# Proteins in laser-microdissected epithelium overlying fibroblastic foci in human idiopathic pulmonary fibrosis [1-280 of 2520]

In idiopathic pulmonary fibrosis, fibroblastic foci are clusters of active fibroblasts. They are covered by abnormal basaloid or transitional epithelial cells that express keratin 17. This epithelial layer was cut by laser capture microdissection from formalin-fixed, paraffin-embedded IPF lung sections.

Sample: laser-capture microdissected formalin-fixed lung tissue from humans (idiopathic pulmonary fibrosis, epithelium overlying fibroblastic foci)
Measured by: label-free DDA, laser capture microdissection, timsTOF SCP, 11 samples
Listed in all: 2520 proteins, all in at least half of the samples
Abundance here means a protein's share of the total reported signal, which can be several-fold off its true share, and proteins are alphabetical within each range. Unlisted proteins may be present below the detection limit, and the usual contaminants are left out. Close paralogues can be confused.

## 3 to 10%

| symbol | accession | protein name |
| --- | --- | --- |
| ACTB | P60709 | Actin, cytoplasmic 1 |
| HBB | P68871 | Hemoglobin subunit beta |

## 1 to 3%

| gene | accession | protein |
| --- | --- | --- |
| ALB | P02768 | Albumin |
| ANXA2 | P07355 | Annexin A2 |
| COL1A1 | P02452 | Collagen alpha-1(I) chain |
| COL1A2 | P08123 | Collagen alpha-2(I) chain |
| DSP | P15924 | Desmoplakin |
| FLNA | P21333 | Filamin-A |
| HBA1 | P69905 | Hemoglobin subunit alpha |
| KRT18 | P05783 | Keratin, type I cytoskeletal 18 |
| KRT19 | P08727 | Keratin, type I cytoskeletal 19 |
| KRT7 | P08729 | Keratin, type II cytoskeletal 7 |
| KRT8 | P05787 | Keratin, type II cytoskeletal 8 |
| VIM | P08670 | Vimentin |

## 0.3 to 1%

| gene | protein id | protein name |
| --- | --- | --- |
| ACTN4 | O43707 | Alpha-actinin-4 |
| AHNAK | Q09666 | Neuroblast differentiation-associated protein AHNAK |
| CLTC | Q00610 | Clathrin heavy chain 1 |
| COL3A1 | P02461 | Collagen alpha-1(III) chain |
| COL6A3 | P12111 | Collagen alpha-3(VI) chain |
| CTSD | P07339 | Cathepsin D |
| DYNC1H1 | Q14204 | Cytoplasmic dynein 1 heavy chain 1 |
| EEF1A1 | P68104 | Elongation factor 1-alpha 1 |
| FN1 | P02751 | Fibronectin |
| GAPDH | P04406 | Glyceraldehyde-3-phosphate dehydrogenase |
| GSN | P06396 | Gelsolin |
| H1-4 | P10412 | Histone H1.4 |
| H2AC11 | P0C0S8 | Histone H2A type 1 |
| H2BC12 | O60814 | Histone H2B type 1-K |
| H4C1 | P62805 | Histone H4 |
| HNRNPM | P52272 | Heterogeneous nuclear ribonucleoprotein M |
| HSP90B1 | P14625 | Endoplasmin |
| HSPA5 | P11021 | Endoplasmic reticulum chaperone BiP |
| HSPA8 | P11142 | Heat shock cognate 71 kDa protein |
| IGHG1 | P01857 | Immunoglobulin heavy constant gamma 1 |
| JUP | P14923 | Junction plakoglobin |
| LMNA | P02545 | Prelamin-A/C |
| MSN | P26038 | Moesin |
| MYH9 | P35579 | Myosin-9 |
| PKM | P14618 | Pyruvate kinase PKM |
| PLEC | Q15149 | Plectin |
| PRDX1 | Q06830 | Peroxiredoxin-1 |
| RPS27A | P62979 | Ubiquitin-ribosomal protein eS31 fusion protein |
| S100A6 | P06703 | Protein S100-A6 |
| TAGLN2 | P37802 | Transgelin-2 |
| TUBB4B | P68371 | Tubulin beta-4B chain |

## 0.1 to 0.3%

| gene name | accession | name |
| --- | --- | --- |
| A2M | P01023 | Alpha-2-macroglobulin |
| ACTN1 | P12814 | Alpha-actinin-1 |
| ALDH2 | P05091 | Aldehyde dehydrogenase, mitochondrial |
| ALDOA | P04075 | Fructose-bisphosphate aldolase A |
| ANXA1 | P04083 | Annexin A1 |
| ANXA3 | P12429 | Annexin A3 |
| ANXA4 | P09525 | Annexin A4 |
| ANXA5 | P08758 | Annexin A5 |
| ARG1 | P05089 | Arginase-1 |
| ARVCF | O00192 | Splicing regulator ARVCF |
| ATP1A1 | P05023 | Sodium/potassium-transporting ATPase subunit alpha-1 |
| ATP5F1A | P25705 | ATP synthase F(1) complex subunit alpha, mitochondrial |
| ATP5F1B | P06576 | ATP synthase F(1) complex subunit beta, mitochondrial |
| AZGP1 | P25311 | Zinc-alpha-2-glycoprotein |
| C3 | P01024 | Complement C3 |
| CALM1 | P0DP23 | Calmodulin-1 |
| CAP1 | Q01518 | Adenylyl cyclase-associated protein 1 |
| CAT | P04040 | Catalase |
| CFL1 | P23528 | Cofilin-1 |
| DDX6 | P26196 | Probable ATP-dependent RNA helicase DDX6 |
| DPYSL2 | Q16555 | Dihydropyrimidinase-related protein 2 |
| EEF2 | P13639 | Elongation factor 2 |
| ENO1 | P06733 | Alpha-enolase |
| EPPK1 | P58107 | Epiplakin |
| EVPL | Q92817 | Envoplakin |
| EZR | P15311 | Ezrin |
| FABP5 | Q01469 | Fatty acid-binding protein 5 |
| FASN | P49327 | Fatty acid synthase |
| FBN1 | P35555 | Fibrillin-1 |
| FGA | P02671 | Fibrinogen alpha chain |
| FGB | P02675 | Fibrinogen beta chain |
| FGG | P02679 | Fibrinogen gamma chain |
| FLNB | O75369 | Filamin-B |
| H3-7 | Q5TEC6 | Histone H3-7 |
| H3C1 | P68431 | Histone H3.1 |
| HBD | P02042 | Hemoglobin subunit delta |
| HNRNPA1 | P09651 | Heterogeneous nuclear ribonucleoprotein A1 |
| HNRNPA2B1 | P22626 | Heterogeneous nuclear ribonucleoproteins A2/B1 |
| HNRNPC | P07910 | Heterogeneous nuclear ribonucleoproteins C1/C2 |
| HNRNPK | P61978 | Heterogeneous nuclear ribonucleoprotein K |
| HP | P00738 | Haptoglobin |
| HSP90AA1 | P07900 | Heat shock protein HSP 90-alpha |
| HSP90AB1 | P08238 | Heat shock protein HSP 90-beta |
| HSPA1A | P0DMV8 | Heat shock 70 kDa protein 1A |
| HSPB1 | P04792 | Heat shock protein beta-1 |
| HSPD1 | P10809 | 60 kDa heat shock protein, mitochondrial |
| HSPG2 | P98160 | Basement membrane-specific heparan sulfate proteoglycan core protein |
| IGHA1 | P01876 | Immunoglobulin heavy constant alpha 1 |
| IGHG3 | P01860 | Immunoglobulin heavy constant gamma 3 |
| IGKC | P01834 | Immunoglobulin kappa constant |
| IQGAP1 | P46940 | Ras GTPase-activating-like protein IQGAP1 |
| LCP1 | P13796 | Plastin-2 |
| LDHB | P07195 | L-lactate dehydrogenase B chain |
| LTF | P02788 | Lactotransferrin |
| LYPLAL1 | Q5VWZ2 | Lysophospholipase-like protein 1 |
| LYZ | P61626 | Lysozyme C |
| MDH2 | P40926 | Malate dehydrogenase, mitochondrial |
| MPO | P05164 | Myeloperoxidase |
| MVP | Q14764 | Major vault protein |
| MYH14 | Q7Z406 | Myosin-14 |
| MYL6 | P60660 | Myosin light polypeptide 6 |
| MYOF | Q9NZM1 | Myoferlin |
| P4HB | P07237 | Protein disulfide-isomerase |
| PABPC1 | P11940 | Polyadenylate-binding protein 1 |
| PDIA3 | P30101 | Protein disulfide-isomerase A3 |
| PFN1 | P07737 | Profilin-1 |
| PGK1 | P00558 | Phosphoglycerate kinase 1 |
| PHB1 | P35232 | Prohibitin 1 |
| PKP1 | Q13835 | Plakophilin-1 |
| PML | P29590 | Protein PML |
| PPIA | P62937 | Peptidyl-prolyl cis-trans isomerase A |
| PPL | O60437 | Periplakin |
| PRDX2 | P32119 | Peroxiredoxin-2 |
| PRKDC | P78527 | DNA-dependent protein kinase catalytic subunit |
| RPL13 | P26373 | Large ribosomal subunit protein eL13 |
| RPS3 | P23396 | Small ribosomal subunit protein uS3 |
| RRBP1 | Q9P2E9 | Ribosome-binding protein 1 |
| S100A11 | P31949 | Protein S100-A11 |
| SERPINB1 | P30740 | Leukocyte elastase inhibitor |
| SFTPA2 | Q8IWL1 | Pulmonary surfactant-associated protein A2 |
| SPTAN1 | Q13813 | Spectrin alpha chain, non-erythrocytic 1 |
| SPTBN1 | Q01082 | Spectrin beta chain, non-erythrocytic 1 |
| STOM | P27105 | Stomatin |
| TAGLN | Q01995 | Transgelin |
| TF | P02787 | Serotransferrin |
| TGM2 | P21980 | Protein-glutamine gamma-glutamyltransferase 2 |
| TKT | P29401 | Transketolase |
| TLN1 | Q9Y490 | Talin-1 |
| TMSB4X | P62328 | Thymosin beta-4 |
| TPI1 | P60174 | Triosephosphate isomerase |
| TPM4 | P67936 | Tropomyosin alpha-4 chain |
| TUBA1A | Q71U36 | Tubulin alpha-1A chain |
| TUBB | P07437 | Tubulin beta chain |
| VCL | P18206 | Vinculin |
| VCP | P55072 | Transitional endoplasmic reticulum ATPase |
| YWHAE | P62258 | 14-3-3 protein epsilon |
| YWHAZ | P63104 | 14-3-3 protein zeta/delta |

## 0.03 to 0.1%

| symbol | protein id | description |
| --- | --- | --- |
| ACADVL | P49748 | Very long-chain specific acyl-CoA dehydrogenase, mitochondrial |
| ACTBL2 | Q562R1 | Beta-actin-like protein 2 |
| ACTG2 | P63267 | Actin, gamma-enteric smooth muscle |
| ACTR3 | P61158 | Actin-related protein 3 |
| AHCY | P23526 | Adenosylhomocysteinase |
| AHNAK2 | Q8IVF2 | Protein AHNAK2 |
| ALDH7A1 | P49419 | Alpha-aminoadipic semialdehyde dehydrogenase |
| ANXA11 | P50995 | Annexin A11 |
| ANXA6 | P08133 | Annexin A6 |
| APCS | P02743 | Serum amyloid P-component |
| ARF3 | P61204 | ADP-ribosylation factor 3 |
| ARPC4 | P59998 | Actin-related protein 2/3 complex subunit 4 |
| ASAH1 | Q13510 | Acid ceramidase |
| ATP2A2 | P16615 | Sarcoplasmic/endoplasmic reticulum calcium ATPase 2 |
| ATP5PO | P48047 | ATP synthase peripheral stalk subunit OSCP, mitochondrial |
| ATP6V1A | P38606 | V-type proton ATPase catalytic subunit A |
| BAZ1B | Q9UIG0 | Tyrosine-protein kinase BAZ1B |
| BLMH | Q13867 | Bleomycin hydrolase |
| BLVRB | P30043 | Flavin reductase (NADPH) |
| CA1 | P00915 | Carbonic anhydrase 1 |
| CALD1 | Q05682 | Caldesmon |
| CAPG | P40121 | Macrophage-capping protein |
| CAPN1 | P07384 | Calpain-1 catalytic subunit |
| CAPZB | P47756 | F-actin-capping protein subunit beta |
| CCT8 | P50990 | T-complex protein 1 subunit theta |
| CKAP4 | Q07065 | Cytoskeleton-associated protein 4 |
| CLIC1 | O00299 | Chloride intracellular channel protein 1 |
| CNDP2 | Q96KP4 | Cytosolic non-specific dipeptidase |
| CNN3 | Q15417 | Calponin-3 |
| CNPY2 | Q9Y2B0 | Protein canopy homolog 2 |
| COG1 | Q8WTW3 | Conserved oligomeric Golgi complex subunit 1 |
| COL4A2 | P08572 | Collagen alpha-2(IV) chain |
| COL6A1 | P12109 | Collagen alpha-1(VI) chain |
| COL6A2 | P12110 | Collagen alpha-2(VI) chain |
| COPB2 | P35606 | Coatomer subunit beta' |
| CTNNA1 | P35221 | Catenin alpha-1 |
| CTSB | P07858 | Cathepsin B |
| DDX17 | Q92841 | Probable ATP-dependent RNA helicase DDX17 |
| DEFA1 | P59665 | Neutrophil defensin 1 |
| DPYSL3 | Q14195 | Dihydropyrimidinase-related protein 3 |
| EEF1D | P29692 | Elongation factor 1-delta |
| EIF4A1 | P60842 | Eukaryotic initiation factor 4A-I |
| EPB41 | P11171 | Protein 4.1 |
| EPX | P11678 | Eosinophil peroxidase |
| FBLN1 | P23142 | Fibulin-1 |
| FBP1 | P09467 | Fructose-1,6-bisphosphatase 1 |
| FTH1 | P02794 | Ferritin heavy chain |
| FUBP1 | Q96AE4 | Far upstream element-binding protein 1 |
| G6PD | P11413 | Glucose-6-phosphate 1-dehydrogenase |
| GANAB | Q14697 | Neutral alpha-glucosidase AB |
| GDI2 | P50395 | Rab GDP dissociation inhibitor beta |
| GGCT | O75223 | Gamma-glutamylcyclotransferase |
| GOT2 | P00505 | Aspartate aminotransferase, mitochondrial |
| GPI | P06744 | Glucose-6-phosphate isomerase |
| GSDMA | Q96QA5 | Gasdermin-A |
| GSTP1 | P09211 | Glutathione S-transferase P |
| H1-5 | P16401 | Histone H1.5 |
| HADHA | P40939 | Trifunctional enzyme subunit alpha, mitochondrial |
| HADHB | P55084 | Trifunctional enzyme subunit beta, mitochondrial |
| HK1 | P19367 | Hexokinase-1 |
| HNRNPR | O43390 | Heterogeneous nuclear ribonucleoprotein R |
| HNRNPU | Q00839 | Heterogeneous nuclear ribonucleoprotein U |
| HSD17B4 | P51659 | Peroxisomal multifunctional enzyme type 2 |
| HSPA9 | P38646 | Stress-70 protein, mitochondrial |
| IDH1 | O75874 | Isocitrate dehydrogenase [NADP] cytoplasmic |
| IGHM | P01871 | Immunoglobulin heavy constant mu |
| IGLL5 | B9A064 | Immunoglobulin lambda-like polypeptide 5 |
| KHSRP | Q92945 | Far upstream element-binding protein 2 |
| LAMB3 | Q13751 | Laminin subunit beta-3 |
| LASP1 | Q14847 | LIM and SH3 domain protein 1 |
| LDHA | P00338 | L-lactate dehydrogenase A chain |
| LGALS3 | P17931 | Galectin-3 |
| LGALS7 | P47929 | Galectin-7 |
| LMNB2 | Q03252 | Lamin-B2 |
| LMO7 | Q8WWI1 | LIM domain only protein 7 |
| LTA4H | P09960 | Leukotriene A-4 hydrolase |
| MICU2 | Q8IYU8 | Calcium uptake protein 2, mitochondrial |
| MYH11 | P35749 | Myosin-11 |
| MYL12B | O14950 | Myosin regulatory light chain 12B |
| NONO | Q15233 | Non-POU domain-containing octamer-binding protein |
| PARK7 | Q99497 | Parkinson disease protein 7 |
| PCBP1 | Q15365 | Poly(rC)-binding protein 1 |
| PDIA4 | P13667 | Protein disulfide-isomerase A4 |
| PDLIM1 | O00151 | PDZ and LIM domain protein 1 |
| PGD | P52209 | 6-phosphogluconate dehydrogenase, decarboxylating |
| PHB2 | Q99623 | Prohibitin-2 |
| PLD3 | Q8IV08 | 5'-3' exonuclease PLD3 |
| PLXNB2 | O15031 | Plexin-B2 |
| POSTN | Q15063 | Periostin |
| PPIB | P23284 | Peptidyl-prolyl cis-trans isomerase B |
| PSMA1 | P25786 | Proteasome subunit alpha type-1 |
| PYGB | P11216 | Glycogen phosphorylase, brain form |
| RAB11B | Q15907 | Ras-related protein Rab-11B |
| RAB14 | P61106 | Ras-related protein Rab-14 |
| RACK1 | P63244 | Small ribosomal subunit protein RACK1 |
| RPL18 | Q07020 | Large ribosomal subunit protein eL18 |
| RPL22 | P35268 | Large ribosomal subunit protein eL22 |
| RPL23A | P62750 | Large ribosomal subunit protein uL23 |
| RPL4 | P36578 | Large ribosomal subunit protein uL4 |
| RPL7 | P18124 | Large ribosomal subunit protein uL30 |
| RPN1 | P04843 | Dolichyl-diphosphooligosaccharide--protein glycosyltransferase subunit 1 |
| RPS18 | P62269 | Small ribosomal subunit protein uS13 |
| RPS3A | P61247 | Small ribosomal subunit protein eS1 |
| RPS4X | P62701 | Small ribosomal subunit protein eS4, X isoform |
| RPS9 | P46781 | Small ribosomal subunit protein uS4 |
| RPSA | P08865 | Small ribosomal subunit protein uS2 |
| S100A4 | P26447 | Protein S100-A4 |
| S100A8 | P05109 | Protein S100-A8 |
| S100A9 | P06702 | Protein S100-A9 |
| SAMHD1 | Q9Y3Z3 | Deoxynucleoside triphosphate triphosphohydrolase SAMHD1 |
| SELENBP1 | Q13228 | Methanethiol oxidase |
| SERPINA1 | P01009 | Alpha-1-antitrypsin |
| SERPINH1 | P50454 | Serpin H1 |
| SFN | P31947 | 14-3-3 protein sigma |
| SFPQ | P23246 | Splicing factor, proline- and glutamine-rich |
| SLC25A3 | Q00325 | Solute carrier family 25 member 3 |
| SLC25A5 | P05141 | ADP/ATP translocase 2 |
| SND1 | Q7KZF4 | Staphylococcal nuclease domain-containing protein 1 |
| SPTBN2 | O15020 | Spectrin beta chain, non-erythrocytic 2 |
| SRI | P30626 | Sorcin |
| SRP68 | Q9UHB9 | Signal recognition particle subunit SRP68 |
| TALDO1 | P37837 | Transaldolase |
| TJP1 | Q07157 | Tight junction protein 1 |
| TNC | P24821 | Tenascin |
| TPM1 | P09493 | Tropomyosin alpha-1 chain |
| TPM3 | P06753 | Tropomyosin alpha-3 chain |
| TUBA3E | Q6PEY2 | Tubulin alpha-3E chain |
| TUBB6 | Q9BUF5 | Tubulin beta-6 chain |
| TUFM | P49411 | Elongation factor Tu, mitochondrial |
| TXN | P10599 | Thioredoxin |
| TYMP | P19971 | Thymidine phosphorylase |
| UBA1 | P22314 | Ubiquitin-like modifier-activating enzyme 1 |
| UGDH | O60701 | UDP-glucose 6-dehydrogenase |
| VAT1 | Q99536 | Synaptic vesicle membrane protein VAT-1 homolog |
| VTN | P04004 | Vitronectin |
| WDR1 | O75083 | WD repeat-containing protein 1 |
| YWHAB | P31946 | 14-3-3 protein beta/alpha |
| YWHAH | Q04917 | 14-3-3 protein eta |

Keratins 7, 8, 18 and 19 and desmoplakin mark the epithelial cells. Collagen I, fibronectin and vimentin are also prominent, probably from the adjacent focus because the lining is very thin. Hemoglobin, albumin and immunoglobulin reflect blood and plasma in the tissue.